**Mus musculus Ccdc51 (Mitochondrial potassium channel)**

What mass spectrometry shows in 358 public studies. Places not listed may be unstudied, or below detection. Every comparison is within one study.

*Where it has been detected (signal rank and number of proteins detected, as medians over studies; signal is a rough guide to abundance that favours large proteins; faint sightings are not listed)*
- hepatoma cells; no. 1500 of 8600 (1 study)
- diaphragm; no. 1400 of 6100 (1 study)
- cardiomyocytes; no. 1400 of 5800 (2 studies, 1300 to 1600)
- ML-1 cells; no. 1600 of 7000 (1 study)
- hepatocytes; no. 1600 of 5300 (4 studies, 1200 to 1700)
- right ventricle; no. 1500 of 4900 (3 studies, 1500 to 1900)
- Th17 cells; no. 1700 of 6000 (1 study)
- primary hepatocytes; no. 1600 of 4900 (2 studies, 1300 to 1800)
- left ventricle; no. 1500 of 4700 (6 studies, 1200 to 2100)
- colon epithelial cells; no. 1800 of 5800 (4 studies, 1400 to 2300)
- brown adipose tissue; no. 1700 of 4700 (7 studies, 840 to 2300)
- skeletal muscle fibers; no. 1100 of 1800 (1 study)
- kidney tubules; no. 2000 of 6100 (2 studies, 1700 to 2200)
- colon epithelium (Mus musculus with Citrobacter rodentium); no. 2100 of 6300 (1 study)
- left atrium; no. 1900 of 5300 (2 studies, 1700 to 2100)
- heart left ventricle; no. 1800 of 4600 (4 studies, 1200 to 2200)
- heart; no. 1700 of 4300 (24 studies, middle half 1500 to 2100)
- C2C12 myotubes; no. 2000 of 5300 (2 studies, 1700 to 2300)
- B16-F10 cells; no. 2400 of 7400 (1 study)
- primary neurons; no. 2700 of 9200 (1 study)
- liver-recruited macrophages; no. 1900 of 4600 (1 study)
- right atrium; no. 2100 of 5500 (2 studies, 1900 to 2300)
- heart infarct border zone; no. 1600 of 2900 (1 study)
- subcutaneous adipose tissue; no. 2800 of 8700 (1 study)
- kidney; no. 2300 of 5800 (20 studies, middle half 1800 to 3000)
- pancreatic islets; no. 2500 of 7200 (4 studies, 2200 to 2700)
- soleus muscle; no. 2100 of 4800 (5 studies, 1900 to 2400)
- dorsal root ganglion; no. 2700 of 7900 (3 studies, 1500 to 4700)
- gastric epithelial cells; no. 2100 of 4400 (1 study)
- visceral adipose tissue; no. 3000 of 8700 (1 study)
- KPK cells; no. 1900 of 3700 (1 study)
- Purkinje cells; no. 1700 of 2600 (1 study)
- Neuro-2a cells; no. 2800 of 7200 (2 studies, 2000 to 3500)
- adipose tissue; no. 2600 of 6500 (1 study)
- KP-1 cells; no. 2000 of 3600 (1 study)
- liver; no. 2400 of 5300 (64 studies, middle half 1900 to 2900)
- bone marrow inflammatory monocytes; no. 2700 of 6700 (1 study)
- reprogrammed hepatocytes; no. 2100 of 3800 (1 study)
- Y1 cells; no. 2000 of 3400 (1 study)
- mesangial cells; no. 2000 of 3500 (1 study)
- lung adenocarcinoma cells; no. 2600 of 5500 (1 study)
- glomerulus; no. 2300 of 4200 (3 studies, 2100 to 2400)
- cortex; no. 2900 of 6700 (1 study)
- hematopoietic progenitor cells; no. 2900 of 6600 (1 study)
- small intestine epithelium; no. 2500 of 4900 (1 study)
- NIH-3T3 cells; no. 2700 of 5500 (2 studies, 1600 to 3700)
- osteoclasts; no. 2100 of 3400 (1 study)
- intestinal epithelial cells; no. 3100 of 7300 (1 study)
- retina; no. 2600 of 5300 (6 studies, 1400 to 4100)
- activated splenocytes; no. 2600 of 5000 (1 study)
- fibroblasts; no. 3300 of 7900 (1 study)
- skeletal muscle; no. 2400 of 4200 (6 studies, 1200 to 4200)
- immortalized macrophages; no. 2600 of 4900 (1 study)
- thalamus; no. 3500 of 8800 (1 study)
- forebrain; no. 3300 of 7600 (1 study)
- B16 cells; no. 2800 of 5600 (1 study)
- small cell lung cancer cells; no. 2900 of 5700 (1 study)
- intestine; no. 3400 of 7600 (3 studies, 2200 to 3500)
- prefrontal cortex; no. 3100 of 6200 (3 studies, 3000 to 3700)
- epididymal white adipose tissue; no. 3200 of 6700 (2 studies, 2400 to 4000)
- quadriceps muscle; no. 2700 of 4700 (2 studies, 2300 to 3100)
- pancreas; no. 3500 of 7900 (1 study)
- cultured hippocampal neurons; no. 2700 of 4400 (1 study)
- hippocampus; no. 3200 of 6300 (12 studies, middle half 2900 to 3900)
- kidney glomerulus; no. 3800 of 8800 (1 study)
- LLC cells; no. 3000 of 5500 (1 study)
- lung tumor; no. 2900 of 5000 (2 studies, 2400 to 3300)
- naive CD4+ T cells; no. 2500 of 3800 (1 study)
- glomerular endothelial cells; no. 2600 of 4000 (1 study)
- macrophages; no. 3100 of 5500 (2 studies, 2700 to 3500)
- immortalized bone marrow-derived macrophages; no. 3200 of 5700 (2 studies, 2700 to 3600)
- spinal cord stem cell cultures; no. 3000 of 4900 (1 study)
- activated CD4+ T cells; no. 2900 of 4600 (2 studies, 2700 to 3000)
- blastocyst; no. 3000 of 5200 (2 studies, 2500 to 3600)
- Th2 cells; no. 3600 of 7200 (2 studies, 3500 to 3600)
- femur; no. 3300 of 6200 (1 study)
- Hepa 1-6 cells; no. 3300 of 6100 (2 studies, 2000 to 4700)
- cortical neurons; no. 3400 of 6500 (4 studies, 3200 to 3800)
- embryonic cerebral cortex; no. 3300 of 6200 (2 studies, 3300 to 3400)
- BV-2 cells; no. 3400 of 6200 (3 studies, 1900 to 3500)
- cultured microglia; no. 3600 of 7000 (1 study)
- cardiac outflow tract; no. 3400 of 6200 (1 study)
- circle of Willis; no. 2700 of 4000 (1 study)
- spinal cord macrophages; no. 3900 of 8400 (1 study)
- peritoneal mast cells; no. 3000 of 4700 (1 study)
- brain; no. 3400 of 6100 (19 studies, middle half 2900 to 3800)
- CD4+ T cells; no. 3700 of 7100 (5 studies, 3200 to 4000)
- GT1-7 cells; no. 2800 of 4200 (1 study)
- striatum; no. 3500 of 6500 (5 studies, 2100 to 4200)
- cerebral cortex; no. 3600 of 6600 (5 studies, 2400 to 4200)
- activated B cells; no. 3900 of 7800 (2 studies)
- intestinal organoids; no. 3200 of 5300 (2 studies, 2800 to 3600)
- gastrocnemius muscle; no. 2800 of 4100 (3 studies, 2200 to 3300)
- mini-oocytes; no. 3400 of 6000 (1 study)
- bone marrow; no. 3900 of 7600 (2 studies, 3400 to 4400)
- marginal zone B cells; no. 3100 of 4900 (1 study)
- splenic marginal zone B cells; no. 3100 of 4900 (1 study)
- brain endothelial cells; no. 3600 of 6400 (2 studies, 3500 to 3700)
- neural retina; no. 3600 of 6200 (2 studies, 3000 to 4200)
- microglia; no. 3900 of 7400 (3 studies, 3900 to 4000)
- T cells; no. 3700 of 6800 (2 studies, 2800 to 4700)
- spleen B cells; no. 3500 of 5900 (2 studies, 3300 to 3700)
- mIMCD-3 cells; no. 3300 of 5100 (2 studies, 3200 to 3400)
- cortical neurons (Mus musculus with West Nile virus); no. 3200 of 4800 (1 study)
- J774A.1 cells; no. 3600 of 5900 (1 study)
- cerebellum; no. 3800 of 6700 (4 studies, 3100 to 4500)
- MEF cells; no. 3300 of 5100 (1 study)
- peritoneal macrophages; no. 3900 of 6800 (1 study)
- hippocampal neurons; no. 4200 of 8000 (1 study)
- bone marrow-derived macrophages; no. 4000 of 7100 (4 studies, 3700 to 4600)
- RAW264.7 cells; no. 3700 of 6200 (1 study)
- colon (Mus musculus with Citrobacter rodentium); no. 3200 of 4700 (1 study)
- large intestine; no. 4000 of 7300 (1 study)
- BMA3.1A7 cells; no. 3500 of 5500 (1 study)
- CD8+ T cells; no. 3900 of 6800 (8 studies, middle half 3500 to 4200)
- peritoneal exudate cells; no. 3200 of 4700 (1 study)
- small intestine; no. 3700 of 6000 (2 studies, 3100 to 4200)
- pancreatic cancer organoids; no. 3400 of 5100 (1 study)
- cytotoxic T cells; no. 3800 of 6400 (2 studies, 3500 to 4200)
- blood progenitor cells; no. 4400 of 8300 (1 study)
- pancreatic epithelial cells; no. 3600 of 5400 (1 study)
- forearm bone; no. 3900 of 6400 (1 study)
- colon; no. 4400 of 8200 (4 studies, 3200 to 4800)
- ovary; no. 4100 of 6900 (2 studies, 3900 to 4300)
- astrocytes; no. 3900 of 6200 (1 study)
- splenic red pulp macrophages; no. 4000 of 6400 (1 study)
- thymus; no. 4400 of 7900 (2 studies, 4100 to 4800)
- embryonic stem cells; no. 4000 of 6500 (8 studies, middle half 3200 to 4700)
- hypothalamus; no. 4200 of 6700 (4 studies, 3500 to 4600)
- glomeruli; no. 5000 of 9700 (1 study)
- stomach; no. 4500 of 7700 (3 studies, 4500 to 5800)
- B cells; no. 4300 of 6800 (2 studies, 3900 to 4600)
- spleen; no. 4700 of 8300 (5 studies, 4300 to 5600)
- lymph node T cells; no. 4300 of 7000 (1 study)
- somites; no. 4600 of 7800 (1 study)
- thoracic aorta; no. 4600 of 7900 (1 study)
- pancreatic cancer cells; no. 4400 of 7100 (1 study)
- embryo head; no. 4500 of 7400 (1 study)
- anterior presomitic mesoderm; no. 4600 of 7800 (1 study)
- NSC-34 cells; no. 4200 of 6300 (1 study)
- embryonic fibroblasts; no. 4600 of 7600 (6 studies, 3700 to 5600)
- gonadal white adipocytes; no. 4700 of 7600 (1 study)
- MIN6 cells; no. 4900 of 8300 (1 study)
- round spermatids; no. 4700 of 7000 (1 study)
- lung; no. 5100 of 7900 (3 studies, 3800 to 5300)
- posterior presomitic mesoderm; no. 5100 of 7800 (1 study)
- spermatogonia; no. 5000 of 7300 (1 study)
- IMG microglial cells; no. 5300 of 8100 (1 study)
- pluripotent stem cells; no. 4900 of 7000 (1 study)
- testis; no. 5500 of 8400 (1 study)

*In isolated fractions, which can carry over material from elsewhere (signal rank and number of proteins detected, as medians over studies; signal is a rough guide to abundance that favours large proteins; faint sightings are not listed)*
- heart, mitochondria; no. 380 of 2200 (2 studies, 320 to 440)
- brown adipose tissue, mitochondria; no. 530 of 2900 (2 studies, 220 to 850)
- kidney, mitochondria; no. 470 of 1600 (1 study)
- heart, membranes; no. 880 of 4900 (1 study)
- spleen, integral membranes; no. 620 of 2200 (1 study)
- brown adipocytes, mitochondria; no. 760 of 3200 (1 study)
- bone marrow, membranes; no. 2000 of 8900 (1 study)

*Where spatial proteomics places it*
- mitochondrion; cortical neurons, liver, E14TG2a cells

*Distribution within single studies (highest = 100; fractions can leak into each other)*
- right ventricle 100, left ventricle 81, left atrium 55, right atrium 44
- kidney 100, thymus 16, spleen 11
- kidney 100, liver 86, brain 51
- heart 100, kidney 66, small intestine 65, large intestine 52, down to gonadal adipose tissue 26

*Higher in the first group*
- 4 weeks vs 1 week of age — brain of C57BL/6J mice — 2.1x (n=9)
- cold (6 °C) for 24 h vs thermoneutrality (30 °C) — crude mitochondrial fraction from brown adipose tissue of adult mice — 1.8x (n=3)
- cold (6 °C) for 3 days vs thermoneutrality (30 °C) — crude mitochondrial fraction from brown adipose tissue of adult mice — 2.2x (n=3)
- cold (6 °C) for 7 days vs thermoneutrality (30 °C) — crude mitochondrial fraction from brown adipose tissue of adult mice — 2.2x (n=3)
- CD3/CD28 activation for 48 h vs non-stimulated, empty vector — primary CD4+ T cells from mice transduced with an empty vector — 1.7x (n=4)
- CYLD-deficient vs wild-type, day 3 of reprogramming — mouse embryonic fibroblasts and early iPSC colonies during reprogramming with Yamanaka factors — 1.5x (n=3)
- CYLD-deficient vs wild-type, day 4 of reprogramming — mouse embryonic fibroblasts and early iPSC colonies during reprogramming with Yamanaka factors — 1.8x (n=3)
- day 3 vs day 0 of reprogramming, CYLD-deficient — mouse embryonic fibroblasts and early iPSC colonies during reprogramming with Yamanaka factors — 1.5x (n=3)
- COX10 knockout vs wild type — gastrocnemius muscle of adult male mice — 2.2x (n=3)
- Ssbp1 knockout vs control — ultrapure mitochondria isolated from hearts of 17-week-old mice — 1.6x (n=5)
- Mterf4 knockout vs control — Percoll-purified mitochondria from hearts of mice — 1.5x (n=4)
- 4 weeks vs 1 week of age — kidney of C57BL/6J mice — 2.3x (n=10)
- IMT vs vehicle, both on a high-fat diet — liver tissue of adult male C57BL/6N mice on a high-fat diet — 1.6x (n=3)
- IMT vs vehicle, both on a chow diet — ultrapure mitochondria isolated from liver of adult male C57BL/6N mice on a chow diet — 1.5x (n=3)
- liver-specific Lonp1 knockout vs wild type — liver of mice — 1.5x (n=3)
- 4F mini-oocytes (day 21) vs in vivo fully grown oocytes — oocyte-like cells (mini-oocytes) induced in culture from mouse embryonic stem cells vs fully grown oocytes collected from ovaries of mice — 1.7x (n=3)
- 8F mini-oocytes (day 21) vs in vivo fully grown oocytes — oocyte-like cells (mini-oocytes) induced in culture from mouse embryonic stem cells vs fully grown oocytes collected from ovaries of mice — 2x (n=3)
- 24 h 2D culture of primary hepatocytes vs whole liver — primary hepatocytes isolated from liver of adult male C57BL/6NTac mice and 2D-cultured vs liver of adult male C57BL/6NTac mice — 3.6x (n=8)
- IL-4 (48 h) vs untreated — mouse RAW264.7 macrophage cell line — 4.2x (n=3, technical repeats)
- cold (5 °C) vs thermoneutral (30 °C), 3 weeks — subcutaneous white adipose tissue of male C57BL/6J mice — 2.7x (n=5)

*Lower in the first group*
- wild-type C. rodentium-attached cells (6 dpi) vs uninfected — EpCAM+ colonic epithelial cells sorted from distal colon of C57BL/6 mice — 1.5x (n=3)
- CRM12 C. rodentium-attached cells (6 dpi) vs uninfected — EpCAM+ colonic epithelial cells sorted from distal colon of C57BL/6 mice — 1.4x (n=3)
- Usp30 knockout vs wild type, IL-2 maintained — in vitro activated cytotoxic T lymphocytes from mouse, maintained in IL-2 — 3.4x (n=4)
- Usp30 knockout vs wild type, both restimulated with anti-CD3 for 4.5 h — in vitro activated cytotoxic T lymphocytes from mouse, maintained in IL-2 — 2.9x (n=4)
- Usp30 knockout vs wild type, both restimulated with anti-CD3 for 4.5 h plus cycloheximide — in vitro activated cytotoxic T lymphocytes from mouse, maintained in IL-2 — 3.9x (n=4)
- 48 h of epiblast-like cell induction vs untreated — mouse embryonic stem cells (E14TG2a) differentiated towards epiblast-like cells — 1.9x (n=4)
- 96 h vs 0 h — mouse embryonic stem cell-derived gastruloids — 1.6x (n=3)
- heterozygous Chchd10 mutant knock-in vs wild type — heart tissue of mice — 1.6x (n=4)
- LPS (24 h) vs untreated — immortalized mouse macrophages (wild type) — 1.6x (n=3)
- LPS (6 h) vs untreated, in MARCKS knockout cells — immortalized mouse macrophages with CRISPR MARCKS knockout — 2x (n=3)
- LPS (24 h) vs untreated, in MARCKS knockout cells — immortalized mouse macrophages with CRISPR MARCKS knockout — 2x (n=3)
- wild-type Citrobacter rodentium infection vs uninfected — intestinal epithelial cells isolated from the colon of mice — 1.3x (n=2)
- 30% caloric restriction vs ad libitum feeding, both with vehicle — kidney of adult male C57Bl6 mice — 1.5x (n=5)
- DEN-induced tumor vs saline-treated liver — mitochondria isolated from liver of adult C3H/HeJ mice — 2x (n=8)
- DEN-induced tumor vs nontumor tissue of DEN-treated mice — mitochondria isolated from liver of adult C3H/HeJ mice — 2.1x (n=9)
- IgE and IL-4 vs untreated — cultured primary mouse mast cells — 1.6x (n=4)
- postnatal day 5 vs day 2 — oocytes isolated from mouse ovaries — 1.6x (n=6)
- Pkp2 conditional knockout vs control — right ventricle of mice — 1.3x (n=5)

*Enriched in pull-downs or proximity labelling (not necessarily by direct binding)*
- 10 µM sterculic acid vs vehicle, no LPS — streptavidin pull-downs of biotin-tetrazine clicked proteins from mouse DC2.4 dendritic cells — 3.7x (n=3)
- 10 µM sterculic acid vs vehicle, both after 100 ng/mL LPS for 24 h — streptavidin pull-downs of biotin-tetrazine clicked proteins from mouse DC2.4 dendritic cells — 3.6x (n=3)

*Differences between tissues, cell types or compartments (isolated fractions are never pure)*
- MoVes vs large EVs — extracellular vesicles from mouse 4T1 breast cancer cells — 5.9x higher (n=3)
- brain capillary fraction vs whole brain lysate — Mus musculus — 2.4x higher (n=4)
- dorsal spinal cord vs dorsal root ganglia — Mus musculus — 1.5x higher (n=6)
- kidney vs brain — Mus musculus — 1.9x higher (n=2)
- liver vs brain — Mus musculus — 1.7x higher (n=2)
- lung vs kidney — Mus musculus — quantified only in kidney (n=3)
- lung vs liver, ZT10 — Mus musculus nuclear extract — 4.8x lower (n=3)
- mesangial cells vs endothelial cells — Mus musculus — 1.6x higher (n=5)
- right atrium vs right ventricle — heart tissue of mice — 2.3x lower (n=3)

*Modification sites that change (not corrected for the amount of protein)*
- S280 phosphorylation (Q3URS9): insulin (100 nM, 10 min) vs no insulin, in control cells — mouse 3T3-L1 adipocytes differentiated in culture — 8.5x higher (n=6)
- S280 phosphorylation (Q3URS9): dexamethasone vs untreated, both insulin-stimulated — mouse 3T3-L1 adipocytes differentiated in culture — 6.5x lower (n=4)
- S280 phosphorylation (Q3URS9): ruxolitinib and EPO vs EPO alone, wild-type JAK2 — mouse Ba/F3 pro-B cells expressing JAK2 — 2x lower (n=4)